**Proteasome subunit alpha type (PSMA3), Canis lupus**

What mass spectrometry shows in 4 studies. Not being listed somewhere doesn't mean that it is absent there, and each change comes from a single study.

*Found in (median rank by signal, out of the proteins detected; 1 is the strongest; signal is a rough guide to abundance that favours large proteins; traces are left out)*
SI-6 cells (Canis lupus familiaris with Influenza A virus)  no. 290 of 1300 (1 study)
MDCK cells (Canis lupus familiaris with Influenza A virus)  no. 310 of 1300 (1 study)
mammary tumor  no. 440 of 2000 (1 study)
endothelial colony-forming cells  no. 1000 of 7200 (1 study)

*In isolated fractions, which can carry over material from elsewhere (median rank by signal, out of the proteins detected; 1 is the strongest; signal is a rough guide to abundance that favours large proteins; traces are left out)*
distal colon, mucus  no. 810 of 3600 (1 study)
proximal colon, mucus  no. 850 of 3200 (1 study)
ileum, mucus  no. 880 of 3100 (1 study)
duodenum, mucus  no. 970 of 3300 (1 study)